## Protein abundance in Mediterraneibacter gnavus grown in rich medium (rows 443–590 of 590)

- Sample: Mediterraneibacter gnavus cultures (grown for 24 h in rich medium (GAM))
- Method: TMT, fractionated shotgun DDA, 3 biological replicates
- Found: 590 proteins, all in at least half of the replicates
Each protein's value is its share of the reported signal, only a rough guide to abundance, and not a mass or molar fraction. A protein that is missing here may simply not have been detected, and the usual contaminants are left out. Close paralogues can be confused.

{"Rank": 443, "Gene name": "RUMGNA_02823", "Accession": "A7B5I5", "Description": "TIGR00255 family protein", "Share (ppm)": 76, "Seen in": "3/3"}
{"Rank": 444, "Gene name": "pncB", "Accession": "A7B1A8", "Description": "Nicotinate phosphoribosyltransferase", "Share (ppm)": 76, "Seen in": "3/3"}
{"Rank": 445, "Gene name": "ptbA", "Accession": "A7B641", "Description": "PTS system, glucose subfamily, IIA component", "Share (ppm)": 76, "Seen in": "3/3"}
{"Rank": 446, "Gene name": "RUMGNA_02877", "Accession": "A7B5N8", "Description": "ATPase", "Share (ppm)": 74, "Seen in": "3/3"}
{"Rank": 447, "Gene name": "RUMGNA_03883", "Accession": "A7B8G1", "Description": "Pyridine nucleotide-disulfide oxidoreductase", "Share (ppm)": 74, "Seen in": "3/3"}
{"Rank": 448, "Gene name": "gltX", "Accession": "A7B2E0", "Description": "Glutamate--tRNA ligase", "Share (ppm)": 74, "Seen in": "3/3"}
{"Rank": 449, "Gene name": "RUMGNA_02494", "Accession": "A7B4L0", "Description": "Sporulation protein YtfJ", "Share (ppm)": 73, "Seen in": "3/3"}
{"Rank": 450, "Gene name": "upp", "Accession": "A7B6H6", "Description": "Uracil phosphoribosyltransferase", "Share (ppm)": 73, "Seen in": "3/3"}
{"Rank": 451, "Gene name": "RUMGNA_00404", "Accession": "A7AYN9", "Description": "Iron-sulfur cluster carrier protein", "Share (ppm)": 72, "Seen in": "3/3"}
{"Rank": 452, "Gene name": "RUMGNA_00797", "Accession": "A7AZS3", "Description": "Kinase, PfkB family", "Share (ppm)": 72, "Seen in": "3/3"}
{"Rank": 453, "Gene name": "pflA", "Accession": "A7B375", "Description": "Pyruvate formate-lyase-activating enzyme", "Share (ppm)": 72, "Seen in": "3/3"}
{"Rank": 454, "Gene name": "RUMGNA_00702", "Accession": "A7AZI0", "Description": "DUF1016 domain-containing protein", "Share (ppm)": 72, "Seen in": "3/3"}
{"Rank": 455, "Gene name": "RUMGNA_02238", "Accession": "A7B3V7", "Description": "ECF transporter S component", "Share (ppm)": 72, "Seen in": "3/3"}
{"Rank": 456, "Gene name": "RUMGNA_01339", "Accession": "A7B1B3", "Description": "FCD domain protein", "Share (ppm)": 71, "Seen in": "3/3"}
{"Rank": 457, "Gene name": "RUMGNA_01822", "Accession": "A7B2P4", "Description": "Sugar O-acyltransferase, sialic acid O-acetyltransferase NeuD family", "Share (ppm)": 71, "Seen in": "3/3"}
{"Rank": 458, "Gene name": "RUMGNA_01776", "Accession": "A7B2J8", "Description": "Rpn family recombination-promoting nuclease/putative transposase", "Share (ppm)": 71, "Seen in": "3/3"}
{"Rank": 459, "Gene name": "RUMGNA_00395", "Accession": "A7AYN0", "Description": "Recombination factor protein RarA", "Share (ppm)": 69, "Seen in": "3/3"}
{"Rank": 460, "Gene name": "RUMGNA_03146", "Accession": "A7B6D3", "Description": "FAD-dependent oxidoreductase", "Share (ppm)": 69, "Seen in": "3/3"}
{"Rank": 461, "Gene name": "RUMGNA_03785", "Accession": "A7B869", "Description": "Uncharacterized protein", "Share (ppm)": 68, "Seen in": "3/3"}
{"Rank": 462, "Gene name": "rimO", "Accession": "A7B5I2", "Description": "Ribosomal protein uS12 methylthiotransferase RimO", "Share (ppm)": 66, "Seen in": "3/3"}
{"Rank": 463, "Gene name": "hisD", "Accession": "A7B4I7", "Description": "Histidinol dehydrogenase", "Share (ppm)": 64, "Seen in": "3/3"}
{"Rank": 464, "Gene name": "cmk", "Accession": "A7AYI5", "Description": "Cytidylate kinase", "Share (ppm)": 63, "Seen in": "3/3"}
{"Rank": 465, "Gene name": "ispG", "Accession": "A7AYK7", "Description": "4-hydroxy-3-methylbut-2-en-1-yl diphosphate synthase (flavodoxin)", "Share (ppm)": 61, "Seen in": "3/3"}
{"Rank": 466, "Gene name": "RUMGNA_02879", "Accession": "A7B5P0", "Description": "V-type ATP synthase subunit I", "Share (ppm)": 60, "Seen in": "3/3"}
{"Rank": 467, "Gene name": "cutC", "Accession": "A7B643", "Description": "PF03932 family protein CutC", "Share (ppm)": 60, "Seen in": "3/3"}
{"Rank": 468, "Gene name": "RUMGNA_03951", "Accession": "A7B8M8", "Description": "Radical SAM domain protein", "Share (ppm)": 60, "Seen in": "3/3"}
{"Rank": 469, "Gene name": "pyrD", "Accession": "A7B4T4", "Description": "Dihydroorotate dehydrogenase", "Share (ppm)": 60, "Seen in": "3/3"}
{"Rank": 470, "Gene name": "phoU", "Accession": "A7B0M0", "Description": "Phosphate-specific transport system accessory protein PhoU", "Share (ppm)": 59, "Seen in": "3/3"}
{"Rank": 471, "Gene name": "leuC", "Accession": "A7B6Z9", "Description": "3-isopropylmalate dehydratase large subunit", "Share (ppm)": 59, "Seen in": "3/3"}
{"Rank": 472, "Gene name": "RUMGNA_03535", "Accession": "A7B7G9", "Description": "Phosphocarrier, HPr family", "Share (ppm)": 59, "Seen in": "3/3"}
{"Rank": 473, "Gene name": "RUMGNA_02729", "Accession": "A7B592", "Description": "ABC transporter, permease protein", "Share (ppm)": 58, "Seen in": "3/3"}
{"Rank": 474, "Gene name": "dapF", "Accession": "A7B0M4", "Description": "Diaminopimelate epimerase", "Share (ppm)": 58, "Seen in": "3/3"}
{"Rank": 475, "Gene name": "purD", "Accession": "A7B4S0", "Description": "Phosphoribosylamine--glycine ligase", "Share (ppm)": 57, "Seen in": "3/3"}
{"Rank": 476, "Gene name": "RUMGNA_01722", "Accession": "A7B2E4", "Description": "Periplasmic binding protein domain-containing protein", "Share (ppm)": 57, "Seen in": "3/3"}
{"Rank": 477, "Gene name": "murE", "Accession": "A7B7D2", "Description": "UDP-N-acetylmuramoyl-L-alanyl-D-glutamate--2,6-diaminopimelate ligase", "Share (ppm)": 56, "Seen in": "3/3"}
{"Rank": 478, "Gene name": "thiI", "Accession": "A7B390", "Description": "Probable tRNA sulfurtransferase", "Share (ppm)": 55, "Seen in": "3/3"}
{"Rank": 479, "Gene name": "dnaJ", "Accession": "A7AYP9", "Description": "Chaperone protein DnaJ", "Share (ppm)": 55, "Seen in": "3/3"}
{"Rank": 480, "Gene name": "RUMGNA_03408", "Accession": "A7B742", "Description": "GTP diphosphokinase", "Share (ppm)": 55, "Seen in": "3/3"}
{"Rank": 481, "Gene name": "RUMGNA_02831", "Accession": "A7B5J3", "Description": "Nitroreductase family protein", "Share (ppm)": 55, "Seen in": "3/3"}
{"Rank": 482, "Gene name": "trmU", "Accession": "A7B2H6", "Description": "tRNA-specific 2-thiouridylase MnmA", "Share (ppm)": 55, "Seen in": "3/3"}
{"Rank": 483, "Gene name": "dnaN", "Accession": "A7AZZ6", "Description": "Beta sliding clamp", "Share (ppm)": 55, "Seen in": "3/3"}
{"Rank": 484, "Gene name": "RUMGNA_02282", "Accession": "A7B3Z9", "Description": "Fido domain-containing protein", "Share (ppm)": 54, "Seen in": "3/3"}
{"Rank": 485, "Gene name": "RUMGNA_00585", "Accession": "A7AZ69", "Description": "HMGL-like protein", "Share (ppm)": 53, "Seen in": "3/3"}
{"Rank": 486, "Gene name": "RUMGNA_03007", "Accession": "A7B5Z6", "Description": "ABC transporter, ATP-binding protein", "Share (ppm)": 53, "Seen in": "3/3"}
{"Rank": 487, "Gene name": "RUMGNA_01652", "Accession": "A7B274", "Description": "Biotin carboxyl carrier protein of acetyl-CoA carboxylase", "Share (ppm)": 53, "Seen in": "3/3"}
{"Rank": 488, "Gene name": "RUMGNA_02245", "Accession": "A7B3W4", "Description": "M18 family aminopeptidase", "Share (ppm)": 52, "Seen in": "3/3"}
{"Rank": 489, "Gene name": "hslO", "Accession": "A7B7X3", "Description": "33 kDa chaperonin", "Share (ppm)": 52, "Seen in": "3/3"}
{"Rank": 490, "Gene name": "RUMGNA_02027", "Accession": "A7B399", "Description": "Peptidase, U32 family", "Share (ppm)": 51, "Seen in": "3/3"}
{"Rank": 491, "Gene name": "valS", "Accession": "A7B0J7", "Description": "Valine--tRNA ligase", "Share (ppm)": 50, "Seen in": "3/3"}
{"Rank": 492, "Gene name": "clpX", "Accession": "A7AY01", "Description": "ATP-dependent Clp protease, ATP-binding subunit ClpX", "Share (ppm)": 50, "Seen in": "3/3"}
{"Rank": 493, "Gene name": "feoB", "Accession": "A7B022", "Description": "Ferrous iron transport protein B", "Share (ppm)": 49, "Seen in": "3/3"}
{"Rank": 494, "Gene name": "RUMGNA_03640", "Accession": "A7B7S4", "Description": "BMC domain protein", "Share (ppm)": 49, "Seen in": "3/3"}
{"Rank": 495, "Gene name": "lon", "Accession": "A7B7K4", "Description": "Lon protease", "Share (ppm)": 48, "Seen in": "3/3"}
{"Rank": 496, "Gene name": "RUMGNA_02926", "Accession": "A7B5T0", "Description": "CNA-B domain-containing protein", "Share (ppm)": 48, "Seen in": "3/3"}
{"Rank": 497, "Gene name": "RUMGNA_02463", "Accession": "A7B4H9", "Description": "Inosine-uridine preferring nucleoside hydrolase", "Share (ppm)": 48, "Seen in": "3/3"}
{"Rank": 498, "Gene name": "RUMGNA_01875", "Accession": "A7B2U7", "Description": "UPF0291 protein RUMGNA_01875", "Share (ppm)": 48, "Seen in": "3/3"}
{"Rank": 499, "Gene name": "RUMGNA_00331", "Accession": "A7AYG6", "Description": "Putative TIGR00375 family protein", "Share (ppm)": 48, "Seen in": "3/3"}
{"Rank": 500, "Gene name": "dxs", "Accession": "A7AYA8", "Description": "1-deoxy-D-xylulose-5-phosphate synthase", "Share (ppm)": 47, "Seen in": "3/3"}
{"Rank": 501, "Gene name": "pyrB", "Accession": "A7B5J4", "Description": "aspartate carbamoyltransferase", "Share (ppm)": 47, "Seen in": "3/3"}
{"Rank": 502, "Gene name": "RUMGNA_01521", "Accession": "A7B1U5", "Description": "TIGR02680 family protein", "Share (ppm)": 47, "Seen in": "3/3"}
{"Rank": 503, "Gene name": "RUMGNA_00143", "Accession": "A7AXX8", "Description": "Carbohydrate kinase, FGGY family protein", "Share (ppm)": 46, "Seen in": "3/3"}
{"Rank": 504, "Gene name": "aroC", "Accession": "A7AZ80", "Description": "Chorismate synthase", "Share (ppm)": 46, "Seen in": "3/3"}
{"Rank": 505, "Gene name": "LYS1", "Accession": "A7B8F1", "Description": "Saccharopine dehydrogenase", "Share (ppm)": 46, "Seen in": "3/3"}
{"Rank": 506, "Gene name": "nusG", "Accession": "A7B1Y4", "Description": "Transcription termination/antitermination protein NusG", "Share (ppm)": 46, "Seen in": "3/3"}
{"Rank": 507, "Gene name": "RUMGNA_02163", "Accession": "A7B3N3", "Description": "Putative selenate reductase, YgfK subunit", "Share (ppm)": 45, "Seen in": "3/3"}
{"Rank": 508, "Gene name": "tsaD", "Accession": "A7AZF3", "Description": "tRNA N6-adenosine threonylcarbamoyltransferase", "Share (ppm)": 45, "Seen in": "3/3"}
{"Rank": 509, "Gene name": "RUMGNA_00332", "Accession": "A7AYG7", "Description": "Aminotransferase, class I/II", "Share (ppm)": 45, "Seen in": "3/3"}
{"Rank": 510, "Gene name": "RUMGNA_02532", "Accession": "A7B4P8", "Description": "Penicillin-binding protein, transpeptidase domain protein", "Share (ppm)": 45, "Seen in": "3/3"}
{"Rank": 511, "Gene name": "RUMGNA_01493", "Accession": "A7B1R7", "Description": "LPXTG-motif cell wall anchor domain protein", "Share (ppm)": 44, "Seen in": "3/3"}
{"Rank": 512, "Gene name": "murF", "Accession": "A7B1A6", "Description": "UDP-N-acetylmuramoyl-tripeptide--D-alanyl-D-alanine ligase", "Share (ppm)": 44, "Seen in": "3/3"}
{"Rank": 513, "Gene name": "RUMGNA_02984", "Accession": "A7B5Y0", "Description": "Tex-like protein N-terminal domain protein", "Share (ppm)": 44, "Seen in": "3/3"}
{"Rank": 514, "Gene name": "RUMGNA_00030", "Accession": "A7AXL8", "Description": "HTH cro/C1-type domain-containing protein", "Share (ppm)": 43, "Seen in": "3/3"}
{"Rank": 515, "Gene name": "pcrA", "Accession": "A7B860", "Description": "ATP-dependent DNA helicase", "Share (ppm)": 43, "Seen in": "3/3"}
{"Rank": 516, "Gene name": "RUMGNA_03862", "Accession": "A7B8E0", "Description": "ABC transporter, ATP-binding protein", "Share (ppm)": 42, "Seen in": "3/3"}
{"Rank": 517, "Gene name": "RUMGNA_01915", "Accession": "A7B2Y7", "Description": "Oxidoreductase, aldo/keto reductase family protein", "Share (ppm)": 41, "Seen in": "3/3"}
{"Rank": 518, "Gene name": "RUMGNA_02730", "Accession": "A7B593", "Description": "ABC transporter, permease protein", "Share (ppm)": 41, "Seen in": "3/3"}
{"Rank": 519, "Gene name": "rplP", "Accession": "A7B538", "Description": "Large ribosomal subunit protein uL16", "Share (ppm)": 40, "Seen in": "3/3"}
{"Rank": 520, "Gene name": "RUMGNA_02818", "Accession": "A7B5I0", "Description": "Competence/damage-inducible domain protein CinA", "Share (ppm)": 40, "Seen in": "3/3"}
{"Rank": 521, "Gene name": "RUMGNA_01989", "Accession": "A7B361", "Description": "Nucleotidyl transferase domain-containing protein", "Share (ppm)": 39, "Seen in": "3/3"}
{"Rank": 522, "Gene name": "cysE", "Accession": "A7AZE2", "Description": "Serine acetyltransferase", "Share (ppm)": 39, "Seen in": "3/3"}
{"Rank": 523, "Gene name": "asnB", "Accession": "A7B075", "Description": "Asparagine synthase (Glutamine-hydrolyzing)", "Share (ppm)": 39, "Seen in": "3/3"}
{"Rank": 524, "Gene name": "pyrI", "Accession": "A7B5J5", "Description": "Aspartate carbamoyltransferase regulatory chain, allosteric domain protein", "Share (ppm)": 38, "Seen in": "3/3"}
{"Rank": 525, "Gene name": "RUMGNA_03424", "Accession": "A7B758", "Description": "SseB protein N-terminal domain-containing protein", "Share (ppm)": 38, "Seen in": "3/3"}
{"Rank": 526, "Gene name": "RUMGNA_01585", "Accession": "A7B209", "Description": "5-bromo-4-chloroindolyl phosphate hydrolysis protein", "Share (ppm)": 37, "Seen in": "3/3"}
{"Rank": 527, "Gene name": "ylqF", "Accession": "A7B0N7", "Description": "Ribosome biogenesis GTPase A", "Share (ppm)": 37, "Seen in": "3/3"}
{"Rank": 528, "Gene name": "maf", "Accession": "A7B2L4", "Description": "dTTP/UTP pyrophosphatase", "Share (ppm)": 37, "Seen in": "3/3"}
{"Rank": 529, "Gene name": "gidB", "Accession": "A7B006", "Description": "Ribosomal RNA small subunit methyltransferase G", "Share (ppm)": 37, "Seen in": "3/3"}
{"Rank": 530, "Gene name": "RUMGNA_02012", "Accession": "A7B384", "Description": "Molybdenum cofactor biosynthesis protein B", "Share (ppm)": 37, "Seen in": "3/3"}
{"Rank": 531, "Gene name": "RUMGNA_00954", "Accession": "A7B078", "Description": "Glutamine synthetase, beta-grasp domain protein", "Share (ppm)": 36, "Seen in": "3/3"}
{"Rank": 532, "Gene name": "prfC", "Accession": "A7AYA1", "Description": "Peptide chain release factor 3", "Share (ppm)": 35, "Seen in": "3/3"}
{"Rank": 533, "Gene name": "rumA", "Accession": "A7B857", "Description": "23S rRNA (Uracil-5-)-methyltransferase RumA", "Share (ppm)": 34, "Seen in": "3/3"}
{"Rank": 534, "Gene name": "lepA", "Accession": "A7AYS0", "Description": "Elongation factor 4", "Share (ppm)": 34, "Seen in": "3/3"}
{"Rank": 535, "Gene name": "RUMGNA_00131", "Accession": "A7AXW6", "Description": "Alpha/beta hydrolase", "Share (ppm)": 34, "Seen in": "3/3"}
{"Rank": 536, "Gene name": "RUMGNA_02324", "Accession": "A7B440", "Description": "Phage major capsid protein, HK97 family", "Share (ppm)": 33, "Seen in": "3/3"}
{"Rank": 537, "Gene name": "proA", "Accession": "A7B499", "Description": "Gamma-glutamyl phosphate reductase", "Share (ppm)": 32, "Seen in": "3/3"}
{"Rank": 538, "Gene name": "RUMGNA_02755", "Accession": "A7B5B7", "Description": "Kinase, PfkB family", "Share (ppm)": 32, "Seen in": "3/3"}
{"Rank": 539, "Gene name": "RUMGNA_00294", "Accession": "A7AYC9", "Description": "Putative calcium-translocating P-type ATPase, PMCA-type", "Share (ppm)": 32, "Seen in": "3/3"}
{"Rank": 540, "Gene name": "RUMGNA_03023", "Accession": "A7B612", "Description": "ABC transporter, ATP-binding protein", "Share (ppm)": 31, "Seen in": "3/3"}
{"Rank": 541, "Gene name": "RUMGNA_03682", "Accession": "A7B7W6", "Description": "2Fe-2S ferredoxin-type domain-containing protein", "Share (ppm)": 31, "Seen in": "3/3"}
{"Rank": 542, "Gene name": "RUMGNA_00649", "Accession": "A7AZD3", "Description": "Nitroreductase family protein", "Share (ppm)": 30, "Seen in": "3/3"}
{"Rank": 543, "Gene name": "cobM", "Accession": "A7B6X2", "Description": "Precorrin-4 C(11)-methyltransferase", "Share (ppm)": 30, "Seen in": "3/3"}
{"Rank": 544, "Gene name": "RUMGNA_03525", "Accession": "A7B7F9", "Description": "Uncharacterized protein", "Share (ppm)": 28, "Seen in": "3/3"}
{"Rank": 545, "Gene name": "dnaB", "Accession": "A7B158", "Description": "Replicative DNA helicase", "Share (ppm)": 28, "Seen in": "3/3"}
{"Rank": 546, "Gene name": "RUMGNA_01523", "Accession": "A7B1U7", "Description": "Zinc chelation protein SecC", "Share (ppm)": 28, "Seen in": "3/3"}
{"Rank": 547, "Gene name": "RUMGNA_02753", "Accession": "A7B5B5", "Description": "Putative tRNA (cytidine(34)-2'-O)-methyltransferase", "Share (ppm)": 28, "Seen in": "3/3"}
{"Rank": 548, "Gene name": "ddl", "Accession": "A7B1A7", "Description": "D-alanine--D-alanine ligase", "Share (ppm)": 27, "Seen in": "3/3"}
{"Rank": 549, "Gene name": "RUMGNA_01354", "Accession": "A7B1C8", "Description": "Antioxidant, AhpC/TSA family", "Share (ppm)": 27, "Seen in": "3/3"}
{"Rank": 550, "Gene name": "RUMGNA_00798", "Accession": "A7AZS4", "Description": "CobW/HypB/UreG nucleotide-binding domain-containing protein", "Share (ppm)": 27, "Seen in": "3/3"}
{"Rank": 551, "Gene name": "RUMGNA_02006", "Accession": "A7B378", "Description": "DUF4317 domain-containing protein", "Share (ppm)": 27, "Seen in": "3/3"}
{"Rank": 552, "Gene name": "galT", "Accession": "A7AYN5", "Description": "Galactose-1-phosphate uridylyltransferase", "Share (ppm)": 26, "Seen in": "3/3"}
{"Rank": 553, "Gene name": "RUMGNA_03800", "Accession": "A7B884", "Description": "ATPase AAA-type core domain-containing protein", "Share (ppm)": 26, "Seen in": "3/3"}
{"Rank": 554, "Gene name": "RUMGNA_03443", "Accession": "A7B777", "Description": "Peptidase M16 inactive domain protein", "Share (ppm)": 25, "Seen in": "3/3"}
{"Rank": 555, "Gene name": "RUMGNA_00625", "Accession": "A7AZA9", "Description": "Aminotransferase, class I/II", "Share (ppm)": 25, "Seen in": "3/3"}
{"Rank": 556, "Gene name": "RUMGNA_03687", "Accession": "A7B7X1", "Description": "Molybdopterin molybdenumtransferase", "Share (ppm)": 24, "Seen in": "3/3"}
{"Rank": 557, "Gene name": "nanA", "Accession": "A7B555", "Description": "N-acetylneuraminate lyase", "Share (ppm)": 24, "Seen in": "3/3"}
{"Rank": 558, "Gene name": "hflB", "Accession": "A7B667", "Description": "ATP-dependent zinc metalloprotease FtsH", "Share (ppm)": 23, "Seen in": "3/3"}
{"Rank": 559, "Gene name": "RUMGNA_02385", "Accession": "A7B4A1", "Description": "Isochorismatase family protein", "Share (ppm)": 23, "Seen in": "3/3"}
{"Rank": 560, "Gene name": "RUMGNA_03780", "Accession": "A7B864", "Description": "PHP domain protein", "Share (ppm)": 23, "Seen in": "3/3"}
{"Rank": 561, "Gene name": "sepF", "Accession": "A7B2X6", "Description": "Cell division protein SepF", "Share (ppm)": 22, "Seen in": "3/3"}
{"Rank": 562, "Gene name": "RUMGNA_02017", "Accession": "A7B389", "Description": "Aminotransferase, class V", "Share (ppm)": 20, "Seen in": "3/3"}
{"Rank": 563, "Gene name": "rdgB", "Accession": "A7B4X9", "Description": "dITP/XTP pyrophosphatase", "Share (ppm)": 20, "Seen in": "3/3"}
{"Rank": 564, "Gene name": "RUMGNA_00632", "Accession": "A7AZB6", "Description": "Oxidoreductase, aldo/keto reductase family protein", "Share (ppm)": 20, "Seen in": "3/3"}
{"Rank": 565, "Gene name": "dhaC", "Accession": "A7B0W4", "Description": "Glycerol dehydratase, medium subunit", "Share (ppm)": 19, "Seen in": "3/3"}
{"Rank": 566, "Gene name": "RUMGNA_02507", "Accession": "A7B4M3", "Description": "DNA-binding helix-turn-helix protein", "Share (ppm)": 19, "Seen in": "3/3"}
{"Rank": 567, "Gene name": "RUMGNA_01889", "Accession": "A7B2W1", "Description": "FAD dependent oxidoreductase", "Share (ppm)": 19, "Seen in": "3/3"}
{"Rank": 568, "Gene name": "pyrH", "Accession": "A7B7R4", "Description": "Uridylate kinase", "Share (ppm)": 18, "Seen in": "3/3"}
{"Rank": 569, "Gene name": "fmt", "Accession": "A7B7C9", "Description": "Methionyl-tRNA formyltransferase", "Share (ppm)": 18, "Seen in": "3/3"}
{"Rank": 570, "Gene name": "RUMGNA_01943", "Accession": "A7B315", "Description": "HAD hydrolase, family IA, variant 1", "Share (ppm)": 18, "Seen in": "3/3"}
{"Rank": 571, "Gene name": "RUMGNA_00541", "Accession": "A7AZ25", "Description": "Putative diaminopimelate decarboxylase", "Share (ppm)": 17, "Seen in": "3/3"}
{"Rank": 572, "Gene name": "RUMGNA_01934", "Accession": "A7B306", "Description": "CBS domain protein", "Share (ppm)": 17, "Seen in": "3/3"}
{"Rank": 573, "Gene name": "RUMGNA_03566", "Accession": "A7B7K0", "Description": "Nitrite/sulfite reductase ferredoxin domain protein", "Share (ppm)": 16, "Seen in": "3/3"}
{"Rank": 574, "Gene name": "rrmJ", "Accession": "A7AYA9", "Description": "Ribosomal RNA large subunit methyltransferase J", "Share (ppm)": 14, "Seen in": "3/3"}
{"Rank": 575, "Gene name": "RUMGNA_03729", "Accession": "A7B813", "Description": "Uncharacterized protein", "Share (ppm)": 14, "Seen in": "3/3"}
{"Rank": 576, "Gene name": "RUMGNA_00884", "Accession": "A7B010", "Description": "ParB-like protein", "Share (ppm)": 14, "Seen in": "3/3"}
{"Rank": 577, "Gene name": "RUMGNA_03597", "Accession": "A7B7N1", "Description": "Penicillin-binding protein 1A", "Share (ppm)": 13, "Seen in": "3/3"}
{"Rank": 578, "Gene name": "aroF", "Accession": "A7B7R6", "Description": "3-deoxy-7-phosphoheptulonate synthase", "Share (ppm)": 11, "Seen in": "3/3"}
{"Rank": 579, "Gene name": "secD", "Accession": "A7B746", "Description": "Multifunctional fusion protein", "Share (ppm)": 11, "Seen in": "2/3"}
{"Rank": 580, "Gene name": "gyrA", "Accession": "A7AZZ2", "Description": "DNA gyrase subunit A", "Share (ppm)": 8.3, "Seen in": "3/3"}
{"Rank": 581, "Gene name": "bioB", "Accession": "A7AZG7", "Description": "Biotin synthase", "Share (ppm)": 8.3, "Seen in": "2/3"}
{"Rank": 582, "Gene name": "RUMGNA_03456", "Accession": "A7B790", "Description": "Glycosyl hydrolase family 3 N-terminal domain protein", "Share (ppm)": 8.3, "Seen in": "3/3"}
{"Rank": 583, "Gene name": "RUMGNA_02787", "Accession": "A7B5E9", "Description": "Putative RNA methyltransferase, TrmH family, group 3", "Share (ppm)": 8.3, "Seen in": "3/3"}
{"Rank": 584, "Gene name": "RUMGNA_01894", "Accession": "A7B2W6", "Description": "Penicillin-binding protein, transpeptidase domain protein", "Share (ppm)": 7.9, "Seen in": "3/3"}
{"Rank": 585, "Gene name": "RUMGNA_03059", "Accession": "A7B648", "Description": "4Fe-4S binding domain protein", "Share (ppm)": 6.9, "Seen in": "3/3"}
{"Rank": 586, "Gene name": "RUMGNA_01654", "Accession": "A7B276", "Description": "Biotin carboxylase", "Share (ppm)": 6.9, "Seen in": "3/3"}
{"Rank": 587, "Gene name": "RUMGNA_01713", "Accession": "A7B2D5", "Description": "Adenylosuccinate lyase", "Share (ppm)": 6.1, "Seen in": "2/3"}
{"Rank": 588, "Gene name": "RUMGNA_02784", "Accession": "A7B5E6", "Description": "Stage 0 sporulation protein A homolog", "Share (ppm)": 5.8, "Seen in": "2/3"}
{"Rank": 589, "Gene name": "RUMGNA_03468", "Accession": "A7B7A2", "Description": "ABC transporter, ATP-binding protein", "Share (ppm)": 4.6, "Seen in": "2/3"}
{"Rank": 590, "Gene name": "RUMGNA_00936", "Accession": "A7B060", "Description": "Stage 0 sporulation protein A homolog", "Share (ppm)": 4.3, "Seen in": "2/3"}